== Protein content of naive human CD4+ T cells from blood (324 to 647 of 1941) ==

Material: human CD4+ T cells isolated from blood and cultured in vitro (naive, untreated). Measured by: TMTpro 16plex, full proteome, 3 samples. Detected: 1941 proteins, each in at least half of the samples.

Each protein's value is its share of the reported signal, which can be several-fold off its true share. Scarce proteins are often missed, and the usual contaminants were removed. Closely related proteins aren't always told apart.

gene_name,description,abundance (%),found_in
DDB1,DNA damage-binding protein 1,0.071,3/3
ETFB,Electron transfer flavoprotein subunit beta,0.071,3/3
TFAM,"Transcription factor A, mitochondrial",0.071,3/3
ACO2,"Aconitate hydratase, mitochondrial",0.07,3/3
SF3B2,Splicing factor 3B subunit 2,0.07,3/3
EIF4A3,Eukaryotic initiation factor 4A-III,0.07,3/3
RFC1,Replication factor C subunit 1,0.07,3/3
SSRP1,FACT complex subunit SSRP1,0.069,3/3
ERH,Enhancer of rudimentary homolog,0.069,3/3
FBL,rRNA 2'-O-methyltransferase fibrillarin,0.069,3/3
RPL10,Large ribosomal subunit protein uL16,0.068,3/3
MCM5,DNA replication licensing factor MCM5,0.068,3/3
UBA52,Ubiquitin-ribosomal protein eL40 fusion protein,0.068,2/3
CALR,Calreticulin,0.067,3/3
PSME2,Proteasome activator complex subunit 2,0.067,3/3
RPS18,Small ribosomal subunit protein uS13,0.067,3/3
ARPC3,Actin-related protein 2/3 complex subunit 3,0.067,3/3
PCBP1,Poly(rC)-binding protein 1,0.067,3/3
MKI67,Proliferation marker protein Ki-67,0.067,3/3
PSMC1,26S proteasome regulatory subunit 4,0.066,3/3
TAGLN2,Transgelin-2,0.066,3/3
KPNB1,Importin subunit beta-1,0.066,3/3
G6PD,Glucose-6-phosphate 1-dehydrogenase,0.066,3/3
UQCRC2,"Cytochrome b-c1 complex subunit 2, mitochondrial",0.066,3/3
RCC2,Protein RCC2,0.065,3/3
ALDH9A1,4-trimethylaminobutyraldehyde dehydrogenase,0.065,3/3
RPL18,Large ribosomal subunit protein eL18,0.065,3/3
RPL26,Large ribosomal subunit protein uL24,0.065,3/3
EEF1G,Elongation factor 1-gamma,0.064,3/3
ANP32A,Acidic leucine-rich nuclear phosphoprotein 32 family member A,0.064,3/3
FLNB,Filamin-B,0.064,3/3
RPL23,Large ribosomal subunit protein uL14,0.064,3/3
SMC4,Structural maintenance of chromosomes protein 4,0.064,3/3
HNRNPAB,Heterogeneous nuclear ribonucleoprotein A/B,0.064,3/3
MCM6,DNA replication licensing factor MCM6,0.064,3/3
UBTF,Nucleolar transcription factor 1,0.064,3/3
SRSF3,Serine/arginine-rich splicing factor 3,0.064,3/3
PGAM1,Phosphoglycerate mutase 1,0.063,3/3
RAB11A,Ras-related protein Rab-11A,0.063,3/3
SRP9,Signal recognition particle 9 kDa protein,0.063,3/3
NOP58,Nucleolar protein 58,0.063,3/3
DHX15,ATP-dependent RNA helicase DHX15,0.063,3/3
RAP1B,Ras-related protein Rap-1b,0.063,3/3
RPS17,Small ribosomal subunit protein eS17,0.063,3/3
SF3A1,Splicing factor 3A subunit 1,0.063,3/3
RPL32,Large ribosomal subunit protein eL32,0.063,3/3
MVP,Major vault protein,0.062,3/3
RPS13,Small ribosomal subunit protein uS15,0.062,3/3
HMGA1,High mobility group protein HMG-I/HMG-Y,0.062,3/3
PAICS,Bifunctional phosphoribosylaminoimidazole carboxylase/phosphoribosylaminoimidazole succinocarboxamide synthetase,0.062,3/3
PSMD2,26S proteasome non-ATPase regulatory subunit 2,0.062,3/3
NOP2,28S rRNA (cytosine(4447)-C(5))-methyltransferase,0.062,3/3
ATP5PB,"ATP synthase peripheral stalk subunit b, mitochondrial",0.062,3/3
CCAR2,Cell cycle and apoptosis regulator protein 2,0.062,3/3
HNRNPA0,Heterogeneous nuclear ribonucleoprotein A0,0.061,3/3
ZC3HAV1,Zinc finger CCCH-type antiviral protein 1,0.061,3/3
GNAI2,Guanine nucleotide-binding protein G(i) subunit alpha-2,0.061,3/3
AKR1B1,Aldo-keto reductase family 1 member B1,0.061,3/3
SMC3,Structural maintenance of chromosomes protein 3,0.061,3/3
IRF4,Interferon regulatory factor 4,0.061,3/3
EIF4H,Eukaryotic translation initiation factor 4H,0.061,3/3
RPS8,Small ribosomal subunit protein eS8,0.061,3/3
AKR1B10,Aldo-keto reductase family 1 member B10,0.06,2/3
SUPT16H,FACT complex subunit SPT16,0.06,3/3
PCBP2,Poly(rC)-binding protein 2,0.06,3/3
PSMA3,Proteasome subunit alpha type-3,0.06,3/3
BCAP31,B-cell receptor-associated protein 31,0.06,3/3
AK2,"Adenylate kinase 2, mitochondrial",0.059,3/3
PSMA6,Proteasome subunit alpha type-6,0.059,3/3
CAPZA1,F-actin-capping protein subunit alpha-1,0.059,3/3
PSMC6,26S proteasome regulatory subunit 10B,0.059,3/3
SQOR,"Sulfide:quinone oxidoreductase, mitochondrial",0.059,3/3
UBE2N,Ubiquitin-conjugating enzyme E2 N,0.059,3/3
RPL7A,Large ribosomal subunit protein eL8,0.059,3/3
IMMT,MICOS complex subunit MIC60,0.059,3/3
IARS1,"Isoleucine--tRNA ligase, cytoplasmic",0.058,3/3
TRAP1,"Heat shock protein 75 kDa, mitochondrial",0.058,3/3
SLC25A3,Solute carrier family 25 member 3,0.058,3/3
EVL,Ena/VASP-like protein,0.058,3/3
HNRNPUL1,Heterogeneous nuclear ribonucleoprotein U-like protein 1,0.058,3/3
SNRNP70,U1 small nuclear ribonucleoprotein 70 kDa,0.058,3/3
RPS21,Small ribosomal subunit protein eS21,0.058,3/3
DUT,"Deoxyuridine 5'-triphosphate nucleotidohydrolase, mitochondrial",0.058,3/3
DDX39B,Spliceosome RNA helicase DDX39B,0.058,3/3
GSR,"Glutathione reductase, mitochondrial",0.057,3/3
NME2,Nucleoside diphosphate kinase B,0.057,3/3
MARS1,"Methionine--tRNA ligase, cytoplasmic",0.057,3/3
CDC42,Cell division control protein 42 homolog,0.057,3/3
PDCD6IP,Programmed cell death 6-interacting protein,0.057,3/3
PPM1G,Protein phosphatase 1G,0.057,3/3
APEH,Acylamino-acid-releasing enzyme,0.057,3/3
MRPS9,Small ribosomal subunit protein uS9m,0.057,3/3
UGP2,UTP--glucose-1-phosphate uridylyltransferase,0.057,3/3
RPL35A,Large ribosomal subunit protein eL33,0.057,3/3
VDAC2,Non-selective voltage-gated ion channel VDAC2,0.057,3/3
GRB2,Growth factor receptor-bound protein 2,0.057,3/3
RALY,RNA-binding protein Raly,0.057,3/3
SDHA,"Succinate dehydrogenase [ubiquinone] flavoprotein subunit, mitochondrial",0.056,3/3
YARS1,"Tyrosine--tRNA ligase, cytoplasmic",0.056,3/3
RPL34,Large ribosomal subunit protein eL34,0.056,3/3
MAPRE1,Microtubule-associated protein RP/EB family member 1,0.056,3/3
IDH2,"Isocitrate dehydrogenase [NADP], mitochondrial",0.056,3/3
HNRNPH2,Heterogeneous nuclear ribonucleoprotein H2,0.056,3/3
ATAD3A,ATPase family AAA domain-containing protein 3A,0.056,3/3
ATIC,Bifunctional purine biosynthesis protein ATIC,0.056,3/3
SERPINB1,Leukocyte elastase inhibitor,0.056,3/3
LSM7,U6 snRNA-associated Sm-like protein LSm7,0.055,3/3
DARS1,"Aspartate--tRNA ligase, cytoplasmic",0.055,3/3
FKBP5,Peptidyl-prolyl cis-trans isomerase FKBP5,0.055,3/3
HLA-A,"HLA class I histocompatibility antigen, A alpha chain",0.055,3/3
RPS6,Small ribosomal subunit protein eS6,0.055,3/3
MCM4,DNA replication licensing factor MCM4,0.055,3/3
ST13,Hsc70-interacting protein,0.055,3/3
HSD17B10,3-hydroxyacyl-CoA dehydrogenase type-2,0.055,3/3
RPL27,Large ribosomal subunit protein eL27,0.055,3/3
DNMT1,DNA (cytosine-5)-methyltransferase 1,0.054,3/3
TCOF1,Treacle protein,0.054,3/3
ARCN1,Coatomer subunit delta,0.054,3/3
NNT,"NAD(P) transhydrogenase, mitochondrial",0.054,3/3
NAA15,"N-alpha-acetyltransferase 15, NatA auxiliary subunit",0.054,3/3
ATAD3B,ATPase family AAA domain-containing protein 3B,0.054,3/3
RPS12,Small ribosomal subunit protein eS12,0.053,3/3
RPS20,Small ribosomal subunit protein uS10,0.053,3/3
IDH3A,"Isocitrate dehydrogenase [NAD] subunit alpha, mitochondrial",0.053,3/3
NPM3,Nucleoplasmin-3,0.053,3/3
PGD,"6-phosphogluconate dehydrogenase, decarboxylating",0.053,3/3
PGK2,Phosphoglycerate kinase 2,0.052,3/3
RPS23,Small ribosomal subunit protein uS12,0.052,3/3
PSMD1,26S proteasome non-ATPase regulatory subunit 1,0.052,3/3
DEK,Protein DEK,0.052,3/3
RSL1D1,Ribosomal L1 domain-containing protein 1,0.052,3/3
TWF2,Twinfilin-2,0.052,3/3
RPS15A,Small ribosomal subunit protein uS8,0.052,3/3
CAD,Multifunctional protein CAD,0.052,3/3
COPB1,Coatomer subunit beta,0.052,3/3
PSMA4,Proteasome subunit alpha type-4,0.052,3/3
COX4I1,"Cytochrome c oxidase subunit 4 isoform 1, mitochondrial",0.052,3/3
ALYREF,THO complex subunit 4,0.051,3/3
MAT2A,S-adenosylmethionine synthase isoform type-2,0.051,3/3
COX6C,Cytochrome c oxidase subunit 6C,0.051,3/3
SRP14,Signal recognition particle 14 kDa protein,0.051,3/3
FARSB,Phenylalanine--tRNA ligase beta subunit,0.051,3/3
ATP6V1A,V-type proton ATPase catalytic subunit A,0.051,3/3
DBNL,Drebrin-like protein,0.051,3/3
CDC37,Hsp90 co-chaperone Cdc37,0.051,3/3
FLII,Protein flightless-1 homolog,0.051,3/3
UQCRC1,"Cytochrome b-c1 complex subunit 1, mitochondrial",0.051,3/3
FEN1,Flap endonuclease 1,0.051,3/3
NHERF1,Na(+)/H(+) exchange regulatory cofactor NHE-RF1,0.05,3/3
SRRM2,Serine/arginine repetitive matrix protein 2,0.05,3/3
COPB2,Coatomer subunit beta',0.05,3/3
ADAR,Double-stranded RNA-specific adenosine deaminase,0.05,3/3
RPL13A,Large ribosomal subunit protein uL13,0.05,3/3
GSPT1,Eukaryotic peptide chain release factor GTP-binding subunit ERF3A,0.05,3/3
RECQL,ATP-dependent DNA helicase Q1,0.05,3/3
RPS7,Small ribosomal subunit protein eS7,0.049,3/3
HCFC1,Host cell factor 1,0.049,3/3
LCK,Tyrosine-protein kinase Lck,0.049,3/3
FUBP3,Far upstream element-binding protein 3,0.049,3/3
PDIA4,Protein disulfide-isomerase A4,0.049,3/3
CYTH1,Cytohesin-1,0.049,3/3
ARL6IP5,PRA1 family protein 3,0.049,3/3
GNAI3,Guanine nucleotide-binding protein G(i) subunit alpha-3,0.049,3/3
TARS1,"Threonine--tRNA ligase 1, cytoplasmic",0.049,3/3
PSMB1,Proteasome subunit beta type-1,0.049,3/3
CPSF6,Cleavage and polyadenylation specificity factor subunit 6,0.048,3/3
COX5A,"Cytochrome c oxidase subunit 5A, mitochondrial",0.048,3/3
SMC2,Structural maintenance of chromosomes protein 2,0.048,3/3
TCERG1,Transcription elongation regulator 1,0.048,3/3
ATP5PD,"ATP synthase peripheral stalk subunit d, mitochondrial",0.048,3/3
PSMB3,Proteasome subunit beta type-3,0.048,3/3
RUVBL2,RuvB-like 2,0.048,3/3
EIF2S3,Eukaryotic translation initiation factor 2 subunit 3,0.047,3/3
RPL35,Large ribosomal subunit protein uL29,0.047,3/3
HYOU1,Hypoxia up-regulated protein 1,0.047,3/3
TAP2,Antigen peptide transporter 2,0.047,3/3
HLA-B,"HLA class I histocompatibility antigen, B alpha chain",0.047,3/3
LAP3,Cytosol aminopeptidase,0.047,3/3
ACAT1,"Acetyl-CoA acetyltransferase, mitochondrial",0.046,3/3
MBNL1,Muscleblind-like protein 1,0.046,3/3
PCBP3,Poly(rC)-binding protein 3,0.046,3/3
DNM2,Dynamin-2,0.046,3/3
NOLC1,Nucleolar and coiled-body phosphoprotein 1,0.046,3/3
PDIA6,Protein disulfide-isomerase A6,0.046,3/3
EFTUD2,116 kDa U5 small nuclear ribonucleoprotein component,0.046,3/3
RPL31,Large ribosomal subunit protein eL31,0.046,3/3
NDUFA4,Cytochrome c oxidase subunit NDUFA4,0.046,3/3
RPL23A,Large ribosomal subunit protein uL23,0.046,3/3
SARS1,"Serine--tRNA ligase, cytoplasmic",0.046,3/3
SNRPA,U1 small nuclear ribonucleoprotein A,0.045,3/3
NUP210,Nuclear pore membrane glycoprotein 210,0.045,3/3
PPIF,"Peptidyl-prolyl cis-trans isomerase F, mitochondrial",0.045,3/3
RTCB,RNA-splicing ligase RtcB homolog,0.045,3/3
MIF,Macrophage migration inhibitory factor,0.045,3/3
DDX46,Probable ATP-dependent RNA helicase DDX46,0.045,3/3
DIAPH1,Protein diaphanous homolog 1,0.044,3/3
VAPA,Vesicle-associated membrane protein-associated protein A,0.044,3/3
MT-CO2,Cytochrome c oxidase subunit 2,0.044,3/3
LMAN1,Protein ERGIC-53,0.044,3/3
MTA2,Metastasis-associated protein MTA2,0.044,3/3
SUN2,SUN domain-containing protein 2,0.044,3/3
RPL30,Large ribosomal subunit protein eL30,0.044,3/3
RPL24,Large ribosomal subunit protein eL24,0.044,3/3
GARS1,Glycine--tRNA ligase,0.044,3/3
ATP2A2,Sarcoplasmic/endoplasmic reticulum calcium ATPase 2,0.044,3/3
BCLAF1,Bcl-2-associated transcription factor 1,0.043,3/3
NAP1L4,Nucleosome assembly protein 1-like 4,0.043,3/3
SNRPE,Small nuclear ribonucleoprotein E,0.043,3/3
RAP1A,Ras-related protein Rap-1A,0.043,3/3
PRKCSH,Glucosidase 2 subunit beta,0.043,3/3
KARS1,Lysine--tRNA ligase,0.043,3/3
SELENOH,Selenoprotein H,0.043,3/3
RPL22,Large ribosomal subunit protein eL22,0.043,3/3
PSMA7,Proteasome subunit alpha type-7,0.043,3/3
RPS14,Small ribosomal subunit protein uS11,0.043,3/3
HMGN4,High mobility group nucleosome-binding domain-containing protein 4,0.043,2/3
PRDX4,Peroxiredoxin-4,0.043,3/3
PRDX3,"Thioredoxin-dependent peroxide reductase, mitochondrial",0.042,3/3
RBM14,RNA-binding protein 14,0.042,3/3
TCEA1,Transcription elongation factor A protein 1,0.042,3/3
RAB1B,Ras-related protein Rab-1B,0.042,2/3
PTBP3,Polypyrimidine tract-binding protein 3,0.042,3/3
LSM6,U6 snRNA-associated Sm-like protein LSm6,0.042,3/3
ACIN1,Apoptotic chromatin condensation inducer in the nucleus,0.042,3/3
CSE1L,Exportin-2,0.042,3/3
LCP2,Lymphocyte cytosolic protein 2,0.042,3/3
PRPF19,Pre-mRNA-processing factor 19,0.042,3/3
UPF1,Regulator of nonsense transcripts 1,0.042,3/3
ATP5F1E,"ATP synthase F(1) complex subunit epsilon, mitochondrial",0.041,3/3
SUCLG2,"Succinate--CoA ligase [GDP-forming] subunit beta, mitochondrial",0.041,3/3
GMFG,Glia maturation factor gamma,0.041,3/3
PSMC4,26S proteasome regulatory subunit 6B,0.041,3/3
SAFB2,Scaffold attachment factor B2,0.041,3/3
ABCF1,ATP-binding cassette sub-family F member 1,0.041,3/3
SET,Protein SET,0.04,3/3
PDGFRB,Platelet-derived growth factor receptor beta,0.04,3/3
UBA2,SUMO-activating enzyme subunit 2,0.04,3/3
PSMC5,26S proteasome regulatory subunit 8,0.04,3/3
RANBP1,Ran-specific GTPase-activating protein,0.04,3/3
RPS28,Small ribosomal subunit protein eS28,0.04,3/3
PSMC3,26S proteasome regulatory subunit 6A,0.04,3/3
SRRT,Serrate RNA effector molecule homolog,0.04,3/3
PSMB8,Proteasome subunit beta type-8,0.04,3/3
CHD4,Chromodomain-helicase-DNA-binding protein 4,0.04,3/3
SUPT6H,Transcription elongation factor SPT6,0.039,2/3
GNB1,Guanine nucleotide-binding protein G(I)/G(S)/G(T) subunit beta-1,0.039,3/3
PTGES3,Prostaglandin E synthase 3,0.039,3/3
SNRPD2,Small nuclear ribonucleoprotein Sm D2,0.039,3/3
HARS1,"Histidine--tRNA ligase, cytoplasmic",0.039,3/3
RPS27,Small ribosomal subunit protein eS27,0.039,3/3
ZAP70,Tyrosine-protein kinase ZAP-70,0.039,3/3
CAPZA2,F-actin-capping protein subunit alpha-2,0.039,3/3
CBX3,Chromobox protein homolog 3,0.039,3/3
PSMD13,26S proteasome non-ATPase regulatory subunit 13,0.039,3/3
LIMD2,LIM domain-containing protein 2,0.038,3/3
GMPS,GMP synthase [glutamine-hydrolyzing],0.038,3/3
GATD3B,"Putative glutamine amidotransferase-like class 1 domain-containing protein 3B, mitochondrial",0.038,3/3
PRKAR1A,cAMP-dependent protein kinase type I-alpha regulatory subunit,0.038,3/3
SAE1,SUMO-activating enzyme subunit 1,0.038,3/3
FDPS,Farnesyl pyrophosphate synthase,0.038,3/3
RPL18A,Large ribosomal subunit protein eL20,0.038,3/3
PPP2R1A,Serine/threonine-protein phosphatase 2A 65 kDa regulatory subunit A alpha isoform,0.038,3/3
PSMA2,Proteasome subunit alpha type-2,0.038,3/3
ELAVL1,ELAV-like protein 1,0.038,3/3
NUP93,Nuclear pore complex protein Nup93,0.038,3/3
ACADVL,"Very long-chain specific acyl-CoA dehydrogenase, mitochondrial",0.038,3/3
SEPTIN2,Septin-2,0.037,3/3
RHOA,Transforming protein RhoA,0.037,3/3
ADH5,Alcohol dehydrogenase class-3,0.037,3/3
RPL37,Large ribosomal subunit protein eL37,0.037,3/3
ENO2,Gamma-enolase,0.037,3/3
ATP5F1C,"ATP synthase F(1) complex subunit gamma, mitochondrial",0.037,3/3
NPLOC4,Nuclear protein localization protein 4 homolog,0.037,3/3
DGKA,Diacylglycerol kinase alpha,0.037,3/3
ABHD14B,Putative protein-lysine deacylase ABHD14B,0.037,3/3
RUVBL1,RuvB-like 1,0.037,3/3
NPEPPS,Puromycin-sensitive aminopeptidase,0.036,3/3
VARS1,Valine--tRNA ligase,0.036,3/3
EIF3C,Eukaryotic translation initiation factor 3 subunit C,0.036,2/3
SSBP1,"Single-stranded DNA-binding protein, mitochondrial",0.036,3/3
API5,Apoptosis inhibitor 5,0.036,3/3
PRPS1,Ribose-phosphate pyrophosphokinase 1,0.036,3/3
GNB2,Guanine nucleotide-binding protein G(I)/G(S)/G(T) subunit beta-2,0.036,3/3
RPS24,Small ribosomal subunit protein eS24,0.036,3/3
NDUFS3,"NADH dehydrogenase [ubiquinone] iron-sulfur protein 3, mitochondrial",0.036,3/3
AP2B1,AP-2 complex subunit beta,0.036,3/3
PSMD11,26S proteasome non-ATPase regulatory subunit 11,0.036,3/3
FNBP1,Formin-binding protein 1,0.036,3/3
ILKAP,Integrin-linked kinase-associated serine/threonine phosphatase 2C,0.036,3/3
MSH2,DNA mismatch repair protein Msh2,0.036,3/3
HADH,"Hydroxyacyl-coenzyme A dehydrogenase, mitochondrial",0.036,3/3
MYL12B,Myosin regulatory light chain 12B,0.036,3/3
CELF2,CUGBP Elav-like family member 2,0.035,3/3
RAB6A,Ras-related protein Rab-6A,0.035,3/3
SAP18,Histone deacetylase complex subunit SAP18,0.035,3/3
SEC22B,Vesicle-trafficking protein SEC22b,0.035,3/3
PFKL,"ATP-dependent 6-phosphofructokinase, liver type",0.035,3/3
PSMC2,26S proteasome regulatory subunit 7,0.035,3/3
XRN2,5'-3' exoribonuclease 2,0.035,3/3
RANGAP1,Ran GTPase-activating protein 1,0.035,3/3
KIF5B,Kinesin-1 heavy chain,0.035,3/3
TBCA,Tubulin-specific chaperone A,0.035,3/3
SNW1,SNW domain-containing protein 1,0.035,3/3
PFKM,"ATP-dependent 6-phosphofructokinase, muscle type",0.035,3/3
BUB3,Mitotic checkpoint protein BUB3,0.035,3/3
UBE2V1,Ubiquitin-conjugating enzyme E2 variant 1,0.035,3/3
MYBBP1A,Myb-binding protein 1A,0.034,3/3
S100A6,Protein S100-A6,0.034,3/3
NASP,Nuclear autoantigenic sperm protein,0.034,3/3
TSPO,Translocator protein,0.034,3/3
TOR1AIP1,Torsin-1A-interacting protein 1,0.034,3/3
NAMPT,Nicotinamide phosphoribosyltransferase,0.034,3/3
PPA1,Inorganic pyrophosphatase,0.034,3/3
GZMB,Granzyme B,0.034,3/3
APRT,Adenine phosphoribosyltransferase,0.034,3/3
PDAP1,28 kDa heat- and acid-stable phosphoprotein,0.034,3/3
DECR1,"2,4-dienoyl-CoA reductase [(3E)-enoyl-CoA-producing], mitochondrial",0.034,3/3
GLUD1,"Glutamate dehydrogenase 1, mitochondrial",0.034,3/3
RCSD1,CapZ-interacting protein,0.034,3/3
PFAS,Phosphoribosylformylglycinamidine synthase,0.034,3/3
GLOD4,Glyoxalase domain-containing protein 4,0.034,3/3
EDF1,Endothelial differentiation-related factor 1,0.033,3/3
WARS1,"Tryptophan--tRNA ligase, cytoplasmic",0.033,3/3
MAP2K1,Dual specificity mitogen-activated protein kinase kinase 1,0.033,3/3